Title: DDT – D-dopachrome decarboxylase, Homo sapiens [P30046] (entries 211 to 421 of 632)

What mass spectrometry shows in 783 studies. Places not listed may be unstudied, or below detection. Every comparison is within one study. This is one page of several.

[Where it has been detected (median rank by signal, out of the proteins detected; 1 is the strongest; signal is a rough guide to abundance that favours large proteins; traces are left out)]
  heart left ventricle: rank 660 of 3100 (3 studies, 300 to 4500)
  pancreatic neuroendocrine neoplasm: rank 990 of 7000 (1 study)
  MFM223 and MDA-MB-231 cells: rank 990 of 6900 (1 study)
  gastric tumor tissue: rank 460 of 1500 (1 study)
  Mast97 cells: rank 1100 of 8700 (1 study)
  infrarenal aorta: rank 580 of 2300 (1 study)
  prostate tumor xenograft: rank 460 of 1500 (1 study)
  urothelial cells (Homo sapiens with BK polyomavirus): rank 1000 of 7500 (1 study)
  internal thoracic artery endothelial cells: rank 660 of 3000 (1 study)
  HD-MB03 cells: rank 800 of 4300 (2 studies, 500 to 1100)
  BJ-5ta cells: rank 970 of 6400 (1 study)
  JHOC-5 cells: rank 1000 of 6900 (2 studies, 650 to 1400)
  umbilical vein endothelial cells: rank 940 of 5900 (3 studies, 670 to 2700)
  U2OS cells: rank 1000 of 6700 (9 studies, middle half 720 to 1700)
  type 1 skeletal muscle fibers: rank 540 of 1900 (1 study)
  parietal cortex: rank 750 of 3700 (1 study)
  epidermis: rank 640 of 2600 (1 study)
  Jurkat cells: rank 930 of 5600 (8 studies, middle half 600 to 1200)
  EGI-1 cells: rank 950 of 5800 (1 study)
  NIH:OVCAR-3 cells: rank 870 of 4900 (1 study)
  HL-60 cells: rank 740 of 3600 (2 studies, 690 to 800)
  renal proximal tubular epithelial cells: rank 1100 of 7500 (1 study)
  293T cells (Homo sapiens with Severe acute respiratory syndrome coronavirus 2): rank 1100 of 7600 (1 study)
  double-positive cells: rank 970 of 5800 (1 study)
  Purkinje cells: rank 740 of 3400 (1 study)
  CD4+ CAR-T cells: rank 920 of 5100 (1 study)
  telencephalic organoids: rank 980 of 5900 (1 study)
  OMM2.3 cells: rank 740 of 3300 (1 study)
  coronary artery endothelial cells: rank 890 of 4700 (3 studies, 680 to 910)
  urothelial cells: rank 1100 of 7500 (1 study)
  myocardium: rank 700 of 2800 (1 study)
  MAST109 cells: rank 1200 of 8700 (1 study)
  brainstem: rank 840 of 4000 (1 study)
  DKFZ-BT66 cells: rank 1000 of 5700 (1 study)
  293T cells: rank 1200 of 7600 (1 study)
  HUVEC: rank 1200 of 7500 (4 studies, 350 to 1900)
  MCF7 cells: rank 1000 of 5900 (15 studies, middle half 560 to 1900)
  Calu-3 cells (Homo sapiens with Severe acute respiratory syndrome coronavirus 2): rank 1200 of 7400 (4 studies, 81 to 2700)
  SCC61 cells: rank 780 of 3300 (1 study)
  brain microvascular endothelial cells: rank 950 of 4900 (5 studies, 830 to 1900)
  cardiac organoids: rank 790 of 3400 (1 study)
  K562 cells: rank 1100 of 6900 (14 studies, middle half 480 to 2000)
  coronary artery: rank 400 of 880 (1 study)
  appendix: rank 610 of 2000 (1 study)
  wound fluid: rank 380 of 750 (1 study)
  lung adenocarcinoma cells: rank 1000 of 5600 (3 studies, 650 to 2500)
  iPSC-derived cardiomyocytes: rank 1100 of 6400 (4 studies, 250 to 2200)
  sputum: rank 300 of 490 (2 studies, 250 to 360)
  Caki-1 cells: rank 650 of 2200 (1 study)
  EBC-1 cells: rank 1200 of 7100 (1 study)
  KCNR cells: rank 1300 of 8700 (1 study)
  coronary artery smooth muscle cells: rank 870 of 3800 (1 study)
  prostate cancer organoids: rank 1200 of 7100 (1 study)
  PSN1 cells: rank 1400 of 8900 (1 study)
  UMRC-2 cells: rank 710 of 2400 (1 study)
  LNCaP-abl cells: rank 630 of 1900 (1 study)
  T-ALL cells: rank 1300 of 7500 (1 study)
  AML cells: rank 1100 of 5200 (2 studies, 410 to 1700)
  SeAx cells: rank 870 of 3500 (1 study)
  esophagus: rank 1000 of 4600 (4 studies, 870 to 1200)
  transplanted colon organoids: rank 1000 of 4700 (1 study)
  Caco-2 cells (Homo sapiens with Severe acute respiratory syndrome coronavirus 2): rank 1100 of 5200 (3 studies, 710 to 1300)
  cultured breast cell line: rank 1200 of 6900 (1 study)
  iPSC-derived astrocytes: rank 1200 of 6900 (3 studies, 300 to 2000)
  Huh7 cells: rank 1300 of 7500 (8 studies, middle half 730 to 1700)
  myotubes: rank 1000 of 4800 (1 study)
  keratinocytes: rank 1000 of 4400 (2 studies, 950 to 1100)
  HCT-15 cells: rank 1200 of 5900 (2 studies, 180 to 2200)
  iPSC-derived microglia: rank 1200 of 6500 (3 studies, 300 to 2500)
  neurons: rank 1200 of 5800 (1 study)
  OCI cells: rank 820 of 2900 (1 study)
  CD8+ CAR-T cells: rank 1200 of 6400 (1 study)
  bile duct: rank 1000 of 4600 (1 study)
  SiHa cells: rank 590 of 1400 (1 study)
  cerebellum: rank 950 of 3700 (3 studies, 850 to 1800)
  lung: rank 880 of 3200 (6 studies, 260 to 1400)
  gingiva: rank 590 of 1400 (1 study)
  Capan-2 cells: rank 1100 of 4900 (1 study)
  SCC-25 cells: rank 900 of 3300 (1 study)
  saliva: rank 450 of 830 (4 studies, 240 to 690)
  HCT116 cells: rank 1300 of 6700 (13 studies, middle half 710 to 1800)
  meningioma: rank 520 of 1100 (1 study)
  iPSC-derived astrocytes (Homo sapiens with JC polyomavirus): rank 1400 of 7600 (1 study)
  tumor pericytes: rank 1200 of 5600 (1 study)
  premotor cortex: rank 980 of 3700 (1 study)
  RPE-1 cells: rank 760 of 2200 (2 studies, 700 to 820)
  intrahepatic cholangiocarcinoma cell lines: rank 840 of 2700 (1 study)
  92-1 cells: rank 890 of 2900 (1 study)
  ReN-derived astrocytes: rank 790 of 2300 (1 study)
  fibroblasts (Homo sapiens with human cytomegalovirus): rank 1300 of 6600 (1 study)
  blood platelets: rank 730 of 1900 (3 studies, 610 to 1200)
  thoracic aorta: rank 1400 of 6800 (1 study)
  cancer-associated fibroblasts: rank 1400 of 6700 (2 studies, 850 to 1900)
  UPMM2 cells: rank 920 of 3000 (1 study)
  urine: rank 800 of 2200 (3 studies, 620 to 820)
  ovary: rank 1000 of 3600 (2 studies, 910 to 1100)
  1321N1 cells: rank 1800 of 11000 (1 study)
  lymph node: rank 770 of 2000 (1 study)
  brain organoids (Homo sapiens with Oropouche virus): rank 1200 of 5200 (1 study)
  dentate gyrus: rank 1200 of 4900 (1 study)
  colorectal adenoma: rank 1200 of 5200 (2 studies, 700 to 1800)
  Tig120 fibroblasts: rank 1000 of 3500 (1 study)
  peripheral blood mononuclear cells: rank 1100 of 3700 (2 studies, 560 to 1500)
  urothelial tumor cells: rank 1100 of 3700 (1 study)
  middle temporal gyrus: rank 1000 of 3200 (1 study)
  urothelial tumoroids: rank 1100 of 3800 (1 study)
  cardiac fibroblasts: rank 1100 of 3900 (1 study)
  white matter: rank 1300 of 5200 (2 studies, 530 to 2100)
  placenta: rank 800 of 2000 (2 studies, 670 to 920)
  iPS cells: rank 1000 of 3400 (5 studies, 840 to 1600)
  cancer cell lines: rank 1500 of 6600 (1 study)
  platelets: rank 1100 of 3500 (4 studies, 500 to 2300)
  lung microvascular endothelial cells: rank 1200 of 4600 (1 study)
  BT12 cells: rank 880 of 2400 (1 study)
  kidney tubules: rank 1300 of 5000 (1 study)
  Huh7 cells (Homo sapiens with Severe acute respiratory syndrome coronavirus 2): rank 1600 of 7600 (1 study)
  THP-1 macrophages (Homo sapiens with Vaccinia virus): rank 1600 of 7200 (1 study)
  neural stem cells: rank 1700 of 8400 (2 studies, 1100 to 2300)
  left ventricle myocardium: rank 780 of 1800 (2 studies, 500 to 1100)
  SW620 cells: rank 1200 of 4500 (4 studies, 830 to 1800)
  gastric tumor stroma: rank 730 of 1500 (1 study)
  Ewing sarcoma xenograft tumors (Homo sapiens with Mus musculus): rank 1400 of 5600 (1 study)
  thyroid: rank 820 of 1900 (3 studies, 420 to 870)
  lung tumor: rank 1500 of 6600 (3 studies, 1300 to 1600)
  BT-474 cells: rank 1400 of 5800 (4 studies, 390 to 3300)
  pancreatic stellate cells: rank 1200 of 4200 (1 study)
  iris: rank 990 of 2800 (1 study)
  OECM-1 cells: rank 1600 of 6700 (1 study)
  HFFF-TERT fibroblasts (Homo sapiens with Human betaherpesvirus 5): rank 1600 of 7000 (2 studies, 850 to 2400)
  WI-38 cells: rank 960 of 2500 (1 study)
  DKFZ-BT40 cells: rank 1400 of 5600 (1 study)
  MO3.13 cells: rank 780 of 1600 (1 study)
  OCI-AML3 cells: rank 1300 of 4300 (1 study)
  MDA-MB-231 cells: rank 1400 of 5600 (20 studies, middle half 690 to 2400)
  stratum corneum: rank 1100 of 3500 (1 study)
  olfactory bulb: rank 1100 of 3300 (1 study)
  Calu-3 cells: rank 1700 of 7400 (2 studies, 1200 to 2200)
  uterine fluid: rank 960 of 2400 (1 study)
  UPMM3 cells: rank 1100 of 3200 (1 study)
  low-grade serous ovarian carcinoma cell lines: rank 1500 of 5500 (1 study)
  tonsil: rank 930 of 2200 (1 study)
  sensorimotor cortex: rank 1100 of 3200 (1 study)
  breast tumor: rank 1400 of 4600 (5 studies, 760 to 1600)
  RERF-LC-KJ cells: rank 1100 of 3300 (1 study)
  lymphoma cell lines: rank 1900 of 9100 (1 study)
  Burkitt lymphoma tumor: rank 1400 of 4900 (1 study)
  sonicate fluid: rank 1100 of 2700 (1 study)
  A549 cells (Homo sapiens with Influenza A virus): rank 1900 of 8800 (2 studies, 700 to 3100)
  UPMD2 cells: rank 1100 of 3200 (1 study)
  naive pluripotent stem cells: rank 1300 of 4300 (1 study)
  right atrium: rank 1500 of 5200 (1 study)
  U937 cells: rank 1500 of 5400 (4 studies, 280 to 3200)
  SNU-423 cells: rank 1700 of 6600 (1 study)
  OKF6/TERT1 cells: rank 1300 of 4100 (1 study)
  LN-229 cells: rank 1100 of 2900 (1 study)
  prostate cancer cells: rank 1900 of 8400 (2 studies, 690 to 3100)
  endothelial cells: rank 1400 of 4300 (1 study)
  bronchoalveolar lavage fluid: rank 930 of 2000 (3 studies, 290 to 1100)
  skeletal muscle myotubes: rank 1200 of 3300 (1 study)
  oocytes: rank 920 of 1900 (1 study)
  blood: rank 1200 of 3400 (1 study)
  olfactory mucosa: rank 1200 of 3300 (1 study)
  HFFF-TERT fibroblasts: rank 1800 of 6900 (2 studies, 700 to 2800)
  BJ fibroblasts: rank 1100 of 2500 (1 study)
  carotid atherosclerotic plaque: rank 870 of 1600 (1 study)
  fibroblasts (Homo sapiens with Murine respirovirus): rank 1800 of 7300 (1 study)
  fibroblasts: rank 1800 of 6800 (5 studies, 620 to 1900)
  HFFF-TERT fibroblasts (Homo sapiens with Vaccinia virus): rank 1800 of 6900 (2 studies, 760 to 2900)
  oral squamous cell carcinoma: rank 1500 of 4600 (1 study)
  gastric tumor tissue immune cells: rank 880 of 1600 (1 study)
  RT-112 cells: rank 1100 of 2600 (1 study)
  LGG275 astrocytoma cells: rank 1600 of 5300 (1 study)
  CD4+ T cells: rank 2000 of 7700 (2 studies, 350 to 3600)
  induced hepatocytes: rank 1700 of 5900 (1 study)
  hippocampus: rank 1400 of 4100 (2 studies, 1200 to 1700)
  SK-OV-3 cells: rank 1600 of 4900 (1 study)
  A549 cells (Homo sapiens with Human adenovirus C serotype 5): rank 1700 of 5600 (1 study)
  intestine: rank 1200 of 2600 (1 study)
  intermediate monocytes: rank 1500 of 4100 (1 study)
  bone marrow mesenchymal stem cells: rank 1200 of 2900 (2 studies, 700 to 1700)
  liver spheroids: rank 880 of 1500 (1 study)
  pericytes (Homo sapiens with Severe acute respiratory syndrome coronavirus 2): rank 1900 of 6500 (1 study)
  PEO1 cells: rank 1800 of 6300 (1 study)
  UM-UC-3 cells: rank 1500 of 4100 (2 studies, 980 to 2000)
  hTERT RPE-1 cells: rank 2100 of 7800 (2 studies, 670 to 3500)
  iPSC-derived podocytes: rank 1400 of 3400 (1 study)
  A673 cells: rank 1900 of 6300 (1 study)
  pericytes (Homo sapiens with Human immunodeficiency virus 1 with Severe acute respiratory syndrome coronavirus 2): rank 1900 of 6500 (1 study)
  786-O cells: rank 960 of 1600 (1 study)
  glioblastoma stem cells: rank 1400 of 3400 (1 study)
  MDA-MB-468 cells: rank 2000 of 6700 (3 studies, 880 to 2400)
  U1 cells (Homo sapiens with Human immunodeficiency virus 1): rank 1900 of 6400 (1 study)
  OCI-AML2 cells: rank 1600 of 4400 (1 study)
  hippocampal graft (Homo sapiens with Mus musculus): rank 2200 of 7600 (1 study)
  ovarian carcinoma: rank 1600 of 4400 (1 study)
  monocytes: rank 1300 of 2600 (2 studies, 990 to 1500)
  acute myeloid leukemia cells: rank 1600 of 4300 (1 study)
  mitral valve: rank 1400 of 3000 (1 study)
  Huh7 cells (Homo sapiens with SARS coronavirus): rank 2000 of 6500 (1 study)
  cortical organoids: rank 1800 of 4800 (3 studies, 1600 to 3000)
  ARPE-19 cells: rank 2100 of 6600 (2 studies, 370 to 3800)
  CD4+CCR6+ T cells: rank 1800 of 5000 (1 study)
  HFFF2 cells (Homo sapiens with Human betaherpesvirus 5): rank 2100 of 6800 (1 study)
  astrocytes (Homo sapiens with Severe acute respiratory syndrome coronavirus 2): rank 1900 of 5600 (1 study)
  temporal artery: rank 1700 of 4200 (1 study)
  LX-2 cells: rank 2300 of 7300 (2 studies, 650 to 3900)
  Huh7 cells (Homo sapiens with MERS coronavirus): rank 2200 of 6900 (1 study)
  SUM159PT cells: rank 2200 of 6400 (3 studies, 830 to 3700)
  H292 cells: rank 1100 of 1700 (1 study)
  occipital artery: rank 1800 of 4200 (1 study)
  myospheres: rank 1300 of 2500 (1 study)